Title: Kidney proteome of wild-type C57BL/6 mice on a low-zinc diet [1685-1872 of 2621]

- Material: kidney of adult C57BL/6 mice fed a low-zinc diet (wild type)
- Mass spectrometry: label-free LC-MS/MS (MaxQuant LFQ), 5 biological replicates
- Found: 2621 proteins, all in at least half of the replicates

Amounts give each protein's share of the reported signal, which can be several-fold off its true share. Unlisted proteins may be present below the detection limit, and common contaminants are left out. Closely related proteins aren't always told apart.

1685. Kras [P32883]	34 ppm, seen in 4 of 5
1686. Tfip11 [Q9ERA6]	34 ppm
1687. Ca15 [Q99N23]	34 ppm
1688. Actbl2 [Q8BFZ3]	34 ppm, seen in 4 of 5
1689. Pbrm1 [Q8BSQ9]	34 ppm
1690. Ufl1 [Q8CCJ3]	34 ppm
1691. Ckap4 [Q8BMK4]	34 ppm, seen in 4 of 5
1692. Nap1l1 [P28656]	34 ppm
1693. Prps2 [Q9CS42]	33 ppm
1694. Sfxn5 [Q925N0]	33 ppm
1695. Pnpt1 [Q8K1R3]	33 ppm
1696. Bgn [P28653]	33 ppm
1697. Ndrg3 [Q9QYF9]	33 ppm
1698. Txnrd1 [Q9JMH6]	33 ppm
1699. Mrps34 [Q9JIK9]	33 ppm
1700. Cpne3 [Q8BT60]	33 ppm
1701. Tspan9 [Q8BJU2]	33 ppm
1702. Fdxr [Q61578]	33 ppm
1703. Abcb10 [Q9JI39]	33 ppm
1704. Srrm1 [Q52KI8]	33 ppm
1705. Nr2f2/Nr2f1 [P43135]	33 ppm
1706. Col18a1 [P39061]	32 ppm
1707. Parl [Q5XJY4]	32 ppm
1708. Letmd1 [Q924L1]	32 ppm
1709. Myo1e [E9Q634]	32 ppm
1710. Cstb [Q62426]	32 ppm, seen in 4 of 5
1711. Ndufaf2 [Q59J78]	32 ppm
1712. Fdx1 [P46656]	32 ppm
1713. Mtdh [Q80WJ7]	32 ppm
1714. Dtnb [O70585]	32 ppm
1715. Polr2b [Q8CFI7]	32 ppm
1716. Spcs1 [Q9D958]	32 ppm
1717. Tmx4 [Q8C0L0]	32 ppm
1718. Cse1l [Q9ERK4]	32 ppm
1719. Cyp27a1 [Q9DBG1]	32 ppm, seen in 4 of 5
1720. Ddx42 [Q810A7]	32 ppm
1721. Mrpl41 [Q9CQN7]	32 ppm, seen in 4 of 5
1722. Rpl37a [P61514]	32 ppm
1723. Myh14 [Q6URW6]	32 ppm, seen in 4 of 5
1724. Zcchc8 [Q9CYA6]	31 ppm
1725. Opa3 [Q505D7]	31 ppm
1726. Baz1b [Q9Z277]	31 ppm
1727. Serpina1d [Q00897]	31 ppm
1728. Tmigd1 [Q9D7L8]	31 ppm, seen in 4 of 5
1729. Spint1 [Q9R097]	31 ppm
1730. Cpm [Q80V42]	31 ppm
1731. Ssbp1 [Q9CYR0]	31 ppm
1732. Ush1c [Q9ES64]	31 ppm
1733. Mrpl4 [Q9DCU6]	31 ppm
1734. Dcxr [Q91X52]	31 ppm, seen in 4 of 5
1735. Mrps23 [Q8VE22]	31 ppm
1736. Psap [Q61207]	31 ppm
1737. Snrpb2 [Q9CQI7]	31 ppm
1738. Hspa12b [Q9CZJ2]	31 ppm
1739. Gprc5c [Q8K3J9]	31 ppm
1740. Slc16a4 [Q8R0M8]	31 ppm, seen in 4 of 5
1741. Atp6ap1 [Q9R1Q9]	31 ppm, seen in 4 of 5
1742. Sin3a [Q60520]	30 ppm
1743. Nt5c3a [Q9D020]	30 ppm
1744. Mtfp1 [Q9CRB8]	30 ppm
1745. Taf15 [Q8BQ46]	30 ppm
1746. Aif1l [Q9EQX4]	30 ppm
1747. Blvrb [Q923D2]	30 ppm
1748. Usp7 [Q6A4J8]	30 ppm
1749. Abhd6 [Q8R2Y0]	30 ppm
1750. Rab35 [Q6PHN9]	30 ppm
1751. Ahnak [E9Q616]	30 ppm, seen in 4 of 5
1752. Pgls [Q9CQ60]	30 ppm
1753. Aqr [Q8CFQ3]	30 ppm
1754. Slc51b [Q80WK2]	30 ppm, seen in 4 of 5
1755. Mettl26 [Q9DCS2]	30 ppm
1756. Slc29a1 [Q9JIM1]	30 ppm
1757. Arg2 [O08691]	29 ppm
1758. Tmx1 [Q8VBT0]	29 ppm
1759. Magt1 [Q9CQY5]	29 ppm
1760. Lyrm4 [Q8K215]	29 ppm, seen in 4 of 5
1761. Apex1 [P28352]	29 ppm, seen in 4 of 5
1762. Emb [P21995]	29 ppm
1763. S100a1 [P56565]	29 ppm
1764. Smarcd2 [Q99JR8]	29 ppm
1765. Fip1l1 [Q9D824]	29 ppm
1766. Mrpl9 [Q99N94]	29 ppm
1767. Sri [Q6P069]	29 ppm
1768. Cdc73 [Q8JZM7]	29 ppm
1769. Tspo [P50637]	29 ppm
1770. Slc33a1 [Q99J27]	29 ppm
1771. Tmbim6 [Q9D2C7]	29 ppm
1772. Pgam2 [O70250]	29 ppm
1773. Sec31a [Q3UPL0]	29 ppm
1774. Rhog [P84096]	29 ppm, seen in 4 of 5
1775. Cyp20a1 [Q8BKE6]	29 ppm
1776. Tmem214 [Q8BM55]	29 ppm
1777. Gc [P21614]	29 ppm
1778. Rmnd1 [Q8CI78]	29 ppm
1779. Snx8 [Q8CFD4]	28 ppm
1780. Bcap31 [Q61335]	28 ppm
1781. Ogt [Q8CGY8]	28 ppm
1782. Timm9 [Q9WV98]	28 ppm
1783. Ahctf1 [Q8CJF7]	28 ppm
1784. Mrpl13 [Q9D1P0]	28 ppm
1785. Eprs1 [Q8CGC7]	28 ppm
1786. Acot7 [Q91V12]	28 ppm
1787. Cyp2s1 [Q9DBX6]	28 ppm
1788. Gstm2 [P15626]	28 ppm
1789. Tomm20 [Q9DCC8]	28 ppm
1790. Mrps31 [Q61733]	28 ppm
1791. Psma2 [P49722]	28 ppm
1792. Ctr9 [Q62018]	28 ppm
1793. Gclm [O09172]	28 ppm
1794. Nup50 [Q9JIH2]	28 ppm
1795. Ces1e [Q64176]	28 ppm
1796. Endog [O08600]	28 ppm
1797. Bckdk [O55028]	28 ppm
1798. Hnf4a [P49698]	28 ppm
1799. Rdh13 [Q8CEE7]	28 ppm
1800. Rab17 [P35292]	28 ppm
1801. Mboat7 [Q8CHK3]	28 ppm
1802. Syne1 [Q6ZWR6]	28 ppm, seen in 3 of 5
1803. Maip1 [Q8BHE8]	28 ppm
1804. Emc8 [O70378]	28 ppm
1805. Lamtor1 [Q9CQ22]	28 ppm, seen in 4 of 5
1806. Mbd2 [Q9Z2E1]	28 ppm, seen in 4 of 5
1807. Abcc6 [Q9R1S7]	27 ppm
1808. Insr [P15208]	27 ppm
1809. Ccny [Q8BGU5]	27 ppm
1810. Prkar1a [Q9DBC7]	27 ppm
1811. Znf22 [Q9ERU3]	27 ppm, seen in 3 of 5
1812. Hm13 [Q9D8V0]	27 ppm, seen in 4 of 5
1813. Rbm10 [Q99KG3]	27 ppm, seen in 4 of 5
1814. Rpl32 [P62911]	27 ppm
1815. Mrpl38 [Q8K2M0]	27 ppm
1816. Adk [P55264]	27 ppm
1817. Scpep1 [Q920A5]	27 ppm
1818. Slc9a1 [Q61165]	27 ppm
1819. Gtpbp4 [Q99ME9]	27 ppm, seen in 4 of 5
1820. Tmem72 [Q8C3K5]	27 ppm
1821. Slc6a13 [P31649]	27 ppm, seen in 4 of 5
1822. Nfu1 [Q9QZ23]	27 ppm
1823. Ddx6 [P54823]	27 ppm
1824. G6pc3 [Q6NSQ9]	27 ppm, seen in 3 of 5
1825. Ccdc51 [Q3URS9]	27 ppm
1826. Nat10 [Q8K224]	27 ppm
1827. Mttp [O08601]	27 ppm
1828. Spcs3 [Q6ZWQ7]	27 ppm, seen in 4 of 5
1829. Hykk [Q5U5V2]	27 ppm
1830. Hdhd3 [Q9CYW4]	27 ppm, seen in 4 of 5
1831. Plin3 [Q9DBG5]	27 ppm
1832. Pon3 [Q62087]	26 ppm
1833. Clcn5 [Q9WVD4]	26 ppm
1834. Klc2 [O88448]	26 ppm
1835. Gfm2 [Q8R2Q4]	26 ppm
1836. Cwh43 [Q91YL7]	26 ppm
1837. Derl1 [Q99J56]	26 ppm
1838. Cldn7 [Q9Z261]	26 ppm
1839. Srek1 [Q8BZX4]	26 ppm, seen in 4 of 5
1840. Rbm42 [Q91V81]	26 ppm
1841. Slc10a2 [P70172]	26 ppm
1842. Slc27a4 [Q91VE0]	26 ppm
1843. Sec24c [G3X972]	26 ppm
1844. Dnm1l [Q8K1M6]	26 ppm
1845. Ren1/Ren2 [P06281]	26 ppm
1846. Abcb1b [P06795]	26 ppm
1847. Timm29 [Q8BGX2]	26 ppm
1848. Galm [Q8K157]	26 ppm
1849. Sel1l [Q9Z2G6]	26 ppm
1850. Mfn2 [Q80U63]	26 ppm
1851. Ces1c [P23953]	26 ppm, seen in 4 of 5
1852. Tamm41 [Q3TUH1]	26 ppm
1853. Calml4 [Q91WQ9]	26 ppm, seen in 4 of 5
1854. Psmb3 [Q9R1P1]	26 ppm
1855. Cadm1 [Q8R5M8]	26 ppm
1856. Anxa1 [P10107]	26 ppm
1857. Synj2bp [Q9D6K5]	26 ppm
1858. Itm2b [O89051]	26 ppm
1859. Csrp1 [P97315]	26 ppm, seen in 4 of 5
1860. Dcakd [Q8BHC4]	26 ppm
1861. Hdhd2 [Q3UGR5]	26 ppm
1862. Slc22a7 [Q91WU2]	26 ppm
1863. Rab34 [Q64008]	26 ppm
1864. Kank2 [Q8BX02]	26 ppm
1865. Hspb1 [P14602]	25 ppm, seen in 3 of 5
1866. Pip4k2c [Q91XU3]	25 ppm
1867. Ndufaf6 [A2AIL4]	25 ppm
1868. Mrpl11 [Q9CQF0]	25 ppm
1869. Ugt1a1 [Q63886]	25 ppm
1870. Qprt [Q91X91]	25 ppm
1871. Psmd1 [Q3TXS7]	25 ppm
1872. Tpk1 [Q9R0M5]	25 ppm